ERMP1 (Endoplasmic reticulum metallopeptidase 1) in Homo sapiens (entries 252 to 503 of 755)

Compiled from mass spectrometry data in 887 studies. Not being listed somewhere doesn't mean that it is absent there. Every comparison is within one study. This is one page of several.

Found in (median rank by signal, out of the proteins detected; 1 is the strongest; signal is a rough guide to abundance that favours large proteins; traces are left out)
alveolar type 2 epithelial cells; no. 1400 of 2600 (1 study)
PC-3 cells; no. 2300 of 6600 (8 studies, middle half 950 to 3000)
tumor; no. 2200 of 6200 (1 study)
ML-2 cells; no. 2200 of 5800 (1 study)
nasal epithelium ALI culture (Homo sapiens with Severe acute respiratory syndrome coronavirus 2); no. 1900 of 4300 (1 study)
Burkitt lymphoma tumor; no. 2000 of 4900 (1 study)
thymus; no. 1600 of 3100 (1 study)
SaOS-2 cells; no. 2400 of 7000 (1 study)
umbilical vein endothelial cells; no. 2200 of 5900 (3 studies, 1000 to 3600)
HL-60 cells; no. 2100 of 5400 (3 studies, 1100 to 2100)
colon mucosa; no. 1900 of 4200 (3 studies, 1800 to 2000)
primary hepatocytes; no. 2100 of 5400 (2 studies, 970 to 3200)
NB4 cells; no. 2000 of 4900 (2 studies, 1600 to 2500)
kidney; no. 1900 of 4500 (3 studies, 1100 to 2300)
colorectal tumor; no. 1800 of 4000 (5 studies, 1400 to 2200)
hepatocytes; no. 2000 of 4600 (4 studies, 1800 to 2200)
skeletal muscle fibers; no. 1700 of 3200 (1 study)
iPSC-derived cardiac cells; no. 2400 of 6800 (1 study)
NCI-H1975 cells; no. 2600 of 7900 (1 study)
white matter; no. 1800 of 3600 (3 studies, 1700 to 2400)
LS180 cells; no. 3100 of 11000 (1 study)
blood neutrophils; no. 1700 of 3500 (6 studies, 310 to 2700)
skeletal muscle; no. 2000 of 4400 (4 studies, 130 to 3100)
Huh7 cells (Homo sapiens with Severe acute respiratory syndrome coronavirus 2); no. 2300 of 5900 (2 studies, 1700 to 2900)
HEK293 cells; no. 2500 of 6800 (35 studies, middle half 1800 to 3400)
pancreatic tumor epithelium; no. 1700 of 3200 (1 study)
hCMEC/D3 cells; no. 2200 of 5500 (2 studies, 2200 to 2300)
urine; no. 1400 of 2300 (1 study)
cholangiocytes; no. 2600 of 7500 (1 study)
A549 cells (Homo sapiens with Influenza B virus); no. 2200 of 5300 (1 study)
iPS cells; no. 2600 of 7100 (2 studies, 2300 to 2800)
T cells; no. 2200 of 5100 (3 studies, 1100 to 2500)
lung tumor; no. 2500 of 6600 (3 studies, 2000 to 3100)
exocrine pancreas; no. 2300 of 5800 (2 studies, 2200 to 2400)
LX-2 cells; no. 2600 of 7300 (2 studies, 2200 to 3000)
pancreatic islets; no. 2100 of 4700 (3 studies, 1400 to 2400)
sperm; no. 2200 of 5000 (4 studies, 1500 to 2500)
SNU-C5 cells (Homo sapiens with Escherichia coli); no. 3000 of 9100 (1 study)
cardiac microtissue; no. 1800 of 3300 (1 study)
U-87 MG cells; no. 1500 of 2500 (1 study)
HBEC3-KT cells; no. 2100 of 4600 (1 study)
transplanted colon organoids; no. 2100 of 4700 (1 study)
D283 Med cells; no. 3000 of 9600 (1 study)
RPTEC/TERT1 cells; no. 2000 of 4000 (1 study)
brain endothelial cells; no. 2900 of 8500 (1 study)
induced pluripotent stem cells; no. 2700 of 7700 (14 studies, middle half 2400 to 4100)
left ventricle myocardium; no. 1600 of 2700 (1 study)
HUVEC; no. 2700 of 7500 (4 studies, 2500 to 3200)
MRC-5 cells; no. 2400 of 5900 (1 study)
KG-1 cells; no. 2400 of 6000 (1 study)
pancreatic stellate cells; no. 2000 of 4200 (1 study)
MFM223 and MDA-MB-231 cells; no. 2600 of 6900 (1 study)
HMy2.C1R cells; no. 2800 of 7700 (1 study)
iPSC-derived neural cells; no. 2900 of 8300 (1 study)
Purkinje cells; no. 1800 of 3400 (1 study)
kidney organoids; no. 2100 of 4200 (1 study)
iPSC-derived myoblasts; no. 2400 of 5700 (1 study)
HFF-1 cells; no. 2700 of 7200 (2 studies, 2000 to 3400)
ABC-1 cells; no. 1800 of 3300 (1 study)
lung endothelial cells; no. 3000 of 8500 (1 study)
renal proximal tubular epithelial cells; no. 2800 of 7500 (1 study)
bronchoalveolar lavage fluid; no. 2200 of 4600 (1 study)
iPSC-derived neurons; no. 2800 of 7500 (4 studies, 2700 to 3900)
CuFi-5 cells; no. 1900 of 3700 (1 study)
BT-549 cells; no. 2700 of 7200 (2 studies, 2200 to 3300)
EOL-1 cells; no. 2500 of 5900 (1 study)
N/TERT keratinocytes; no. 2200 of 4700 (1 study)
cerebral cortex; no. 2400 of 5500 (4 studies, 2100 to 3600)
T24 cells; no. 2900 of 7700 (2 studies, 2500 to 3200)
lentoid bodies; no. 3000 of 8700 (1 study)
293T cells; no. 2800 of 7600 (1 study)
heart left ventricle; no. 2700 of 6800 (2 studies, 2600 to 2700)
renal proximal tubular epithelial cells (Homo sapiens with BK polyomavirus); no. 2800 of 7500 (1 study)
kidney endothelial cells; no. 3000 of 8500 (1 study)
liver; no. 2400 of 5100 (11 studies, middle half 1700 to 3100)
metastatic pancreatic ductal adenocarcinoma tumor; no. 2700 of 7000 (1 study)
right atrial appendage; no. 2100 of 3900 (1 study)
amniotic fluid cells; no. 1700 of 2700 (1 study)
myocardium; no. 1800 of 2800 (1 study)
medulloblastoma; no. 2900 of 7700 (2 studies, 2700 to 3100)
HEK293 Flp-In cells; no. 3000 of 8400 (1 study)
U937 cells; no. 2500 of 5700 (4 studies, 1200 to 3400)
Huh-7 Lunet cells; no. 1700 of 2700 (1 study)
PeTa cells; no. 2000 of 3700 (1 study)
keratinocytes; no. 2100 of 4100 (6 studies, 1400 to 2500)
nasal mucosa; no. 2100 of 4000 (1 study)
293T cells (Homo sapiens with Severe acute respiratory syndrome coronavirus 2); no. 2900 of 7600 (1 study)
CaOV3 cells; no. 2400 of 5000 (1 study)
AMO-1 cells; no. 2400 of 5300 (1 study)
lung adenocarcinoma cells; no. 2800 of 7100 (2 studies, 2700 to 3000)
HEK293A cells; no. 2200 of 4400 (1 study)
skull; no. 2400 of 5100 (1 study)
OKF6/TERT1 cells; no. 2200 of 4100 (1 study)
HCT116 cells; no. 2800 of 6700 (18 studies, middle half 2500 to 2900)
pelvis; no. 2500 of 5400 (1 study)
embryonic stem cells; no. 2900 of 7200 (5 studies, 1400 to 4000)
gingival crevicular fluid (Homo sapiens with microbial community); no. 1700 of 2500 (1 study)
articular chondrocytes; no. 2900 of 7200 (1 study)
SNU-C5 cells; no. 3000 of 8000 (1 study)
OPM-2 cells; no. 3100 of 8100 (1 study)
perirhinal cortex; no. 2400 of 4900 (1 study)
A549-ACE2 cells (Homo sapiens with Severe acute respiratory syndrome-related coronavirus); no. 2600 of 5700 (1 study)
LP-1 cells; no. 3100 of 8100 (1 study)
brain; no. 2600 of 5700 (2 studies, 2300 to 2900)
SK-OV-3 cells; no. 2400 of 4900 (1 study)
cardiac organoids; no. 2500 of 5200 (2 studies, 2000 to 3000)
subcutaneous adipose tissue; no. 2400 of 4800 (2 studies, 900 to 3900)
heart; no. 2300 of 4300 (2 studies, 2200 to 2400)
GAMG cells; no. 2900 of 7000 (2 studies, 2600 to 3200)
activated CD4+ T cells; no. 2000 of 3400 (1 study)
SW480 and SW620 cells; no. 2100 of 3700 (1 study)
MRC-5 cells (Homo sapiens with Simian adenovirus Y25 with Severe acute respiratory syndrome coronavirus 2); no. 2700 of 5900 (1 study)
melanoma; no. 3000 of 7300 (3 studies, 2300 to 4800)
CHLA-266 cells; no. 1800 of 2700 (1 study)
medulloblastoma tumor; no. 3200 of 8300 (1 study)
stem cell-derived islets; no. 2400 of 4700 (1 study)
prefrontal cortex; no. 3200 of 8500 (1 study)
iPSC-derived neuronal cells; no. 3100 of 7600 (1 study)
coronary artery smooth muscle cells; no. 2000 of 3400 (1 study)
neutrophils; no. 2500 of 5000 (1 study)
K562 cells; no. 2900 of 6600 (14 studies, middle half 2300 to 3100)
SW480 cells; no. 2900 of 6700 (8 studies, middle half 2100 to 3100)
HK-2 cells; no. 2400 of 4600 (2 studies, 2100 to 2700)
cerebral organoids; no. 3000 of 7200 (4 studies, 1900 to 3700)
honeycomb cyst airway; no. 2100 of 3500 (1 study)
endometrium; no. 2300 of 4000 (1 study)
iPSC-derived cardiomyocyte differentiation culture; no. 2400 of 4400 (1 study)
placental villi; no. 2100 of 3200 (1 study)
cerebellum; no. 2200 of 3700 (2 studies, 1800 to 2600)
hippocampus; no. 2600 of 5000 (2 studies, 1800 to 3300)
pancreatic tumor; no. 3300 of 8200 (2 studies, 2300 to 4300)
ERα-CALUX cells; no. 2500 of 4700 (1 study)
olfactory mucosa; no. 2100 of 3300 (1 study)
LPS141 cells; no. 3000 of 6600 (1 study)
MM.1S cells; no. 2900 of 6400 (4 studies, 980 to 4700)
entorhinal cortex; no. 2500 of 4800 (1 study)
pancreatic duct-like organoids; no. 2600 of 5200 (2 studies, 1300 to 4000)
induced neurons; no. 3200 of 7600 (3 studies, 2700 to 4300)
mature monocyte-derived dendritic cells; no. 2300 of 3800 (1 study)
dentate gyrus; no. 2600 of 4900 (1 study)
iPSC-derived cortical neurons; no. 2500 of 4600 (1 study)
MKL-1 cells (Homo sapiens with Merkel cell polyomavirus); no. 2300 of 3900 (1 study)
BT-474 cells; no. 3300 of 7700 (2 studies, 2900 to 3600)
MEG-01 cells; no. 3200 of 7300 (2 studies, 1600 to 4700)
OMM2.3 cells; no. 2100 of 3300 (1 study)
olfactory bulb; no. 2200 of 3300 (1 study)
SNU-387 cells; no. 3000 of 6300 (2 studies, 2300 to 3700)
T-REx-293 cells; no. 3100 of 7100 (2 studies, 2500 to 3800)
Huh1 cells; no. 2900 of 5900 (2 studies, 2200 to 3500)
astrocytes (Homo sapiens with Human immunodeficiency virus 1 with Severe acute respiratory syndrome coronavirus 2); no. 2800 of 5600 (1 study)
SNU-423 cells; no. 3000 of 6600 (1 study)
iPSC-derived dopaminergic neurons; no. 3500 of 8800 (1 study)
foreskin fibroblasts; no. 3500 of 9000 (1 study)
jejunal enterocytes; no. 2900 of 6200 (1 study)
peripheral blood mononuclear cells; no. 3000 of 6300 (3 studies, 2100 to 3200)
skin tumor; no. 3000 of 6500 (1 study)
NCI-H929 cells; no. 3500 of 8500 (1 study)
OV81.2 cells; no. 3200 of 7200 (1 study)
hippocampal graft (Homo sapiens with Mus musculus); no. 3300 of 7600 (1 study)
astrocytes; no. 2800 of 5600 (1 study)
pelvis bone marrow; no. 2800 of 5500 (1 study)
HEK293T cells; no. 3000 of 6300 (24 studies, middle half 2600 to 3500)
CA1 region of hippocampus; no. 2800 of 5300 (1 study)
trophectoderm-like cells; no. 3500 of 8600 (1 study)
AGS cells; no. 2700 of 5300 (3 studies, 1900 to 3400)
muscle-tendon tissue; no. 2100 of 3000 (1 study)
OCI-AML2 cells; no. 2800 of 5200 (2 studies, 2400 to 3100)
HGEK-16 gingival keratinocytes (Homo sapiens with Aggregatibacter actinomycetemcomitans); no. 2200 of 3300 (1 study)
vertebra; no. 2900 of 5700 (1 study)
Ramos cells; no. 3100 of 6700 (2 studies, 2500 to 3700)
MDA-MB-231 cells; no. 3100 of 6400 (13 studies, middle half 2300 to 4300)
UPMD2 cells; no. 2100 of 3200 (1 study)
OCI-AML5 cells; no. 2900 of 5900 (1 study)
H1299 cells; no. 3300 of 7300 (3 studies, 2300 to 4900)
SKOV3-IP1 cells; no. 3000 of 6300 (1 study)
astrocytes (Homo sapiens with Severe acute respiratory syndrome coronavirus 2); no. 2900 of 5600 (1 study)
SKM-1 cells; no. 3000 of 6000 (1 study)
DU145 cells; no. 3000 of 6200 (2 studies, 2800 to 3300)
cardiac endothelial cells; no. 3500 of 8400 (1 study)
rectal cancer; no. 2400 of 4000 (1 study)
endothelial cells; no. 2500 of 4300 (1 study)
CD4+CCR6+ T cells; no. 2700 of 5000 (1 study)
low-grade serous ovarian cancer cells; no. 2300 of 3400 (1 study)
143B cells; no. 2600 of 4500 (1 study)
HaCaT cells (Homo sapiens with Human alphaherpesvirus 1); no. 3200 of 6600 (1 study)
oral squamous cell carcinoma; no. 2600 of 4600 (1 study)
C3A cells; no. 2300 of 3400 (1 study)
interventricular septum; no. 2900 of 5400 (1 study)
U251 cells; no. 3200 of 6600 (2 studies, 2800 to 3600)
intermediate monocytes; no. 2500 of 4100 (1 study)
SCaBER cells; no. 2900 of 5400 (1 study)
QBI-293 cells; no. 3300 of 7000 (1 study)
WaGa cells (Homo sapiens with Merkel cell polyomavirus); no. 2600 of 4200 (1 study)
HGEK-16 gingival keratinocytes (Homo sapiens with Aggregatibacter aphrophilus); no. 2300 of 3300 (1 study)
EGI-1 cells; no. 3000 of 5800 (1 study)
temporal cortex; no. 2800 of 4800 (2 studies, 2600 to 2900)
thoracic aorta; no. 3300 of 6800 (1 study)
LS174T cells; no. 3100 of 6000 (1 study)
glioblastoma cells; no. 3400 of 7200 (3 studies, 2900 to 4200)
premotor cortex; no. 2500 of 3700 (1 study)
monocyte-derived mature dendritic cells; no. 2600 of 3900 (1 study)
MEL202 R625G-DEG cells; no. 3700 of 7900 (1 study)
dermal lymphatic endothelial cells; no. 2800 of 4600 (1 study)
Kasumi-1 cells; no. 3200 of 5900 (1 study)
frontal cortex; no. 2700 of 4100 (1 study)
osteoblasts; no. 3500 of 7100 (1 study)
HFF-1 cells (Homo sapiens with Human betaherpesvirus 5); no. 3000 of 5100 (1 study)
diffuse intrinsic pontine glioma cells; no. 2600 of 3800 (1 study)
U1 cells (Homo sapiens with Human immunodeficiency virus 1); no. 3400 of 6400 (1 study)
memory T cells; no. 3100 of 5500 (1 study)
skull bone marrow; no. 2800 of 4300 (1 study)
OVCAR-8 cells; no. 3300 of 6000 (1 study)
OCI-Ly1 cells; no. 3800 of 7900 (1 study)
Caco-2 cells (Homo sapiens with Severe acute respiratory syndrome coronavirus 2); no. 3100 of 5200 (3 studies, 1700 to 3200)
vertebra bone marrow; no. 3200 of 5400 (1 study)
MDA-MB-231-LM2 cells; no. 3200 of 5600 (1 study)
COR-L24 cells; no. 4000 of 8500 (1 study)
HEK293T cells (Homo sapiens with Severe acute respiratory syndrome coronavirus 2); no. 3200 of 5200 (1 study)
JJN-3 cells; no. 4000 of 8400 (1 study)
SH-SY5Y cells; no. 4000 of 8400 (7 studies, 3400 to 5600)
VCaP cells; no. 3500 of 6300 (2 studies, 3000 to 4000)
iPSC-derived astrocytes (Homo sapiens with JC polyomavirus); no. 3800 of 7600 (1 study)
A375 cells; no. 3500 of 6100 (7 studies, 2500 to 4500)
jejunal mucosa; no. 3600 of 6400 (1 study)
aortic endothelial cells; no. 4100 of 8600 (1 study)
breast; no. 3600 of 6600 (2 studies, 2700 to 4500)
NT2-D1 cells; no. 3100 of 4800 (1 study)
SIG-M5 cells; no. 3400 of 5800 (1 study)
Panc-1 cells; no. 3800 of 7200 (4 studies, 2900 to 5100)
HAP1 cells; no. 3800 of 7100 (8 studies, middle half 3100 to 4200)
right atrium; no. 3300 of 5200 (1 study)
iPSC-derived endothelial cells; no. 3800 of 6700 (1 study)
stem cell-derived cerebral organoids; no. 3400 of 5600 (1 study)
LM2 cells; no. 3900 of 7100 (1 study)
naive T cells; no. 3400 of 5400 (1 study)
H4 cells; no. 3300 of 5100 (1 study)
PL-21 cells; no. 3500 of 5700 (1 study)
osteosarcoma cells; no. 3900 of 7100 (1 study)
IMR-90 cells; no. 4300 of 8500 (1 study)
A673 cells; no. 3600 of 5900 (2 studies, 3400 to 3900)
DKFZ-BT66 cells; no. 3600 of 5700 (1 study)
BLM cells; no. 4200 of 7700 (1 study)
U2OS cells; no. 4100 of 7500 (8 studies, middle half 3500 to 4200)
THP-1 cells (Homo sapiens with Semliki Forest virus); no. 3400 of 4900 (1 study)
GSC456 glioblastoma stem cells; no. 4000 of 7000 (1 study)
tumor pericytes; no. 3600 of 5600 (1 study)
1321N1 cells; no. 5000 of 11000 (1 study)
A2780 cells; no. 3900 of 6300 (2 studies, 3000 to 4700)
DAOY cells; no. 4100 of 7000 (1 study)
dermal fibroblasts; no. 4000 of 6700 (2 studies, 3100 to 4900)
tonsil; no. 3400 of 5000 (1 study)
RC-K8 cells; no. 4300 of 7800 (1 study)